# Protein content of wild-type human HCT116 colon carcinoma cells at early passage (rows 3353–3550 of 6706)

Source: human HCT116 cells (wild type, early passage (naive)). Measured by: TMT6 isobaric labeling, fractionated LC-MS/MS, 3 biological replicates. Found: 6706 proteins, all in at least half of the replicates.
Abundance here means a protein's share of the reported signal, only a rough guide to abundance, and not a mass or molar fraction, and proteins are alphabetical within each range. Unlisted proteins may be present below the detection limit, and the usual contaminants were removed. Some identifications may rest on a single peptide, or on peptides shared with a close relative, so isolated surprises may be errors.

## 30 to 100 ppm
gene	protein_name
A0A096LPI6	Uncharacterized protein
ABHD16A	Phosphatidylserine lipase ABHD16A
ACTR10	Actin-related protein 10
ADO	2-aminoethanethiol dioxygenase
ALAS1	5-aminolevulinate synthase, non-specific, mitochondrial
AP4E1	AP-4 complex subunit epsilon-1
APOO	MICOS complex subunit
APOOL	MICOS complex subunit MIC27
APPL1	DCC-interacting protein 13-alpha
ARAF	Serine/threonine-protein kinase A-Raf
ARAP3	Arf-GAP with Rho-GAP domain, ANK repeat and PH domain-containing protein 3
ARFGEF1	Brefeldin A-inhibited guanine nucleotide-exchange protein 1
ARMC1	Armadillo repeat-containing protein 1
ASAP1	Arf-GAP with SH3 domain, ANK repeat and PH domain-containing protein 1
ASB6	Ankyrin repeat and SOCS box protein 6
ATP2B4	Plasma membrane calcium-transporting ATPase 4
ATP5MK	ATP synthase F(0) complex subunit k, mitochondrial
ATP6AP1	V-type proton ATPase subunit S1
ATPAF1	ATP synthase mitochondrial F1 complex assembly factor 1
BCKDK	Branched-chain alpha-ketoacid dehydrogenase kinase
BLM	Bloom syndrome protein
BRAP	BRCA1-associated protein
BTBD9	BTB/POZ domain-containing protein 9
BUD31	Protein BUD31 homolog
CALCOCO2	Calcium-binding and coiled-coil domain-containing protein 2
CBX1	Chromobox protein homolog 1
CCDC186	Coiled-coil domain-containing protein 186
CDC42BPG	Serine/threonine-protein kinase MRCK gamma
CENPC	Centromere protein C
CERS2	Ceramide synthase 2
CHAC2	Glutathione-specific gamma-glutamylcyclotransferase 2
CHID1	Chitinase domain-containing protein 1
CLNS1A	Methylosome subunit pICln
CMTR2	Cap-specific mRNA (nucleoside-2'-O-)-methyltransferase 2
CNNM3	Metal transporter CNNM3
COMMD3	COMM domain-containing protein 3
CPNE2	Copine-2
CPNE7	Copine-7
CRIP2	Cysteine-rich protein 2
CSNK2B	Casein kinase II subunit beta
CTDP1	RNA polymerase II subunit A C-terminal domain phosphatase
DCBLD2	Discoidin, CUB and LCCL domain-containing protein 2
DDX59	Probable ATP-dependent RNA helicase DDX59
DHCR24	Delta(24)-sterol reductase
DHX34	Probable ATP-dependent RNA helicase DHX34
DLG3	Discs, large homolog 3 (Neuroendocrine-dlg, Drosophila), isoform CRA_b
DLG5	Disks large homolog 5
DPYSL5	Dihydropyrimidinase-related protein 5
DTD1	D-aminoacyl-tRNA deacylase 1
DVL2	Segment polarity protein dishevelled homolog DVL-2
ELL	RNA polymerase II elongation factor ELL
EPHB2	Ephrin type-B receptor 2
EPS15	Epidermal growth factor receptor substrate 15
F3	Tissue factor
FAM114A2	Protein FAM114A2
FAM120B	Constitutive coactivator of peroxisome proliferator-activated receptor gamma
FAM32A	Protein FAM32A
FANCG	Fanconi anemia group G protein
FBXO30	F-box only protein 30
FBXO38	F-box only protein 38
FBXO7	F-box only protein 7
FMR1	Fragile X messenger ribonucleoprotein 1
FSAF1	40S small subunit processome assembly factor 1
GAN	Gigaxonin
GAR1	H/ACA ribonucleoprotein complex subunit 1
GGA1	ADP-ribosylation factor-binding protein GGA1
GINS1	DNA replication complex GINS protein PSF1
GLYR1	Putative oxidoreductase GLYR1
GOLIM4	Golgi integral membrane protein 4
GPAA1	GPI-anchor transamidase component GPAA1
GPRC5A	Retinoic acid-induced protein 3
GTF2H1	General transcription factor IIH subunit 1
GYG1	Glycogenin-1
HAUS3	HAUS augmin-like complex subunit 3
HAUS5	HAUS augmin-like complex subunit 5
HIBADH	3-hydroxyisobutyrate dehydrogenase, mitochondrial
HMG20B	SWI/SNF-related matrix-associated actin-dependent regulator of chromatin subfamily E member 1-related
HSPA13	Heat shock 70 kDa protein 13
IDI1	Isopentenyl-diphosphate Delta-isomerase 1
IMUP	Immortalization up-regulated protein
IRF2BP1	Interferon regulatory factor 2-binding protein 1
IRF2BP2	Interferon regulatory factor 2-binding protein 2
KCTD10	BTB/POZ domain-containing adapter for CUL3-mediated RhoA degradation protein 3
KEAP1	Kelch-like ECH-associated protein 1
KGD4	Alpha-ketoglutarate dehydrogenase component 4
KYAT3	Kynurenine--oxoglutarate transaminase 3
LGALS8	Galectin
LRCH3	DISP complex protein LRCH3
LRRC42	Leucine-rich repeat-containing protein 42
LRRC57	Leucine-rich repeat-containing protein 57
LRRC8E	Volume-regulated anion channel subunit LRRC8E
LUC7L	Putative RNA-binding protein Luc7-like 1
MAK16	Protein MAK16 homolog
MED24	Mediator of RNA polymerase II transcription subunit 24
METTL14	N(6)-adenosine-methyltransferase non-catalytic subunit METTL14
MICU1	Calcium uptake protein 1, mitochondrial
MINK1	Misshapen-like kinase 1
MIOS	GATOR2 complex protein MIOS
MKLN1	Muskelin
MORC2	ATPase MORC2
MRPL57	Large ribosomal subunit protein mL63
MTRR	Methionine synthase reductase
MYO5B	Unconventional myosin-Vb
NAA30	N-alpha-acetyltransferase 30
NAPA	Alpha-soluble NSF attachment protein
NBN	Nibrin
NDE1	Nuclear distribution protein nudE homolog 1
NDUFB3	NADH dehydrogenase [ubiquinone] 1 beta subcomplex subunit 3
NDUFV2	NADH dehydrogenase [ubiquinone] flavoprotein 2, mitochondrial
NEK7	Serine/threonine-protein kinase Nek7
NF2	Merlin
NHP2	H/ACA ribonucleoprotein complex subunit 2
NME3	Nucleoside diphosphate kinase 3
NME7	Nucleoside diphosphate kinase 7
NMNAT1	Nicotinamide/nicotinic acid mononucleotide adenylyltransferase 1
NPTN	Neuroplastin
NTPCR	Cancer-related nucleoside-triphosphatase
NUDCD3	NudC domain-containing protein 3
NUDT2	Bis(5'-nucleosyl)-tetraphosphatase [asymmetrical]
NUP35	Nucleoporin NUP35
OBI1	ORC ubiquitin ligase 1
OSBPL6	Oxysterol-binding protein-related protein 6
PAFAH1B3	Platelet-activating factor acetylhydrolase IB subunit alpha1
PATJ	InaD-like protein
PBXIP1	Pre-B-cell leukemia transcription factor-interacting protein 1
PDE4DIP	Myomegalin
PDE6D	Retinal rod rhodopsin-sensitive cGMP 3',5'-cyclic phosphodiesterase subunit delta
PDRG1	p53 and DNA damage-regulated protein 1
PEX3	Peroxisomal biogenesis factor 3
PHF2	Lysine-specific demethylase PHF2
PHF23	PHD finger protein 23
PIR	Pirin
PLCD3	1-phosphatidylinositol 4,5-bisphosphate phosphodiesterase delta-3
POFUT2	GDP-fucose protein O-fucosyltransferase 2
POLD2	DNA polymerase delta subunit 2
PPP1CC	Serine/threonine-protein phosphatase PP1-gamma catalytic subunit
PPT1	Palmitoyl-protein thioesterase 1
PRPF38B	Pre-mRNA-splicing factor 38B
PSAP	Prosaposin
PSMF1	Proteasome inhibitor PI31 subunit
PSMG2	Proteasome assembly chaperone 2
PSPH	Phosphoserine phosphatase
PTCD2	Pentatricopeptide repeat-containing protein 2, mitochondrial
QTRT1	Queuine tRNA-ribosyltransferase catalytic subunit 1
RAB3D	Ras-related protein Rab-3D
RAD51	DNA repair protein RAD51 homolog 1
RASA1	Ras GTPase-activating protein 1
RBM3	RNA-binding protein 3
RBMS2	RNA-binding motif, single-stranded-interacting protein 2
RECQL5	ATP-dependent DNA helicase Q5
RGS10	Regulator of G-protein signaling 10
RHOA	Transforming protein RhoA
RNF114	E3 ubiquitin-protein ligase RNF114
RSRC1	Serine/Arginine-related protein 53
RTN3	Reticulon-3
SCO1	Protein SCO1 homolog, mitochondrial
SERF2	Small EDRK-rich factor 2
SETD1A	Histone-lysine N-methyltransferase SETD1A
SIN3B	Paired amphipathic helix protein Sin3b
SIRT6	NAD-dependent protein deacylase sirtuin-6
SKA2	Spindle and kinetochore-associated protein 2
SLC27A2	Long-chain fatty acid transport protein 2
SLC38A10	Solute carrier family 38 member 10
SNX30	Sorting nexin-30
SOAT1	Sterol O-acyltransferase 1
SPECC1	Cytospin-B
SPRYD4	SPRY domain-containing protein 4
STOM	Stomatin
STXBP4	Syntaxin-binding protein 4
SUZ12	Polycomb protein SUZ12
SYNJ2	Synaptojanin-2
SZRD1	SUZ RNA-binding domain-containing
TAF4	Transcription initiation factor TFIID subunit 4
TAP1	Antigen peptide transporter 1
TARBP2	RISC-loading complex subunit TARBP2
TGIF1	Homeobox protein TGIF1
TIFA	TRAF-interacting protein with FHA domain-containing protein A
TJP3	Tight junction protein ZO-3
TLN2	Talin-2
TMA7	Translation machinery-associated protein 7
TMEM11	Transmembrane protein 11, mitochondrial
TMEM161A	Transmembrane protein 161A
TMEM192	Transmembrane protein 192
TMEM33	Transmembrane protein 33
TMEM87A	Transmembrane protein 87A
TPBG	Trophoblast glycoprotein
TRIP6	Thyroid receptor-interacting protein 6
TSC2	Tuberin
TSPYL1	Testis-specific Y-encoded-like protein 1
TUBB2A	Tubulin beta-2A chain
UCHL3	Ubiquitin carboxyl-terminal hydrolase isozyme L3
UGGT2	UDP-glucose:glycoprotein glucosyltransferase 2
URI1	Unconventional prefoldin RPB5 interactor 1
VPS51	Vacuolar protein sorting-associated protein 51 homolog
VRK2	Serine/threonine-protein kinase VRK2
ZFC3H1	Zinc finger C3H1 domain-containing protein
ZMYM3	Zinc finger MYM-type protein 3
ZZEF1	Zinc finger ZZ-type and EF-hand domain-containing protein 1